PRPL21 Plastid ribosomal protein L21 in Chlamydomonas reinhardtii

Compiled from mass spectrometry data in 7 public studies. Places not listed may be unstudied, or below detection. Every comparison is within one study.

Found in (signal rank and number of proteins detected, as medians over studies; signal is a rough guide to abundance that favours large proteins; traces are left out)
• cultured cells | rank 1000 of 2400 (6 studies, 400 to 1300)

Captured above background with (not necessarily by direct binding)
• anti-HA pull-downs from Chlamydomonas reinhardtii cells; HA-tagged uL5 pull-down (chloramphenicol) vs untagged control pull-down: 12x (n=3)
• anti-HA pull-downs from Chlamydomonas reinhardtii cells; HA-tagged uS3 pull-down (chloramphenicol) vs wild-type untagged control pull-down: quantified only in uS3 chloramphenicol (n=3)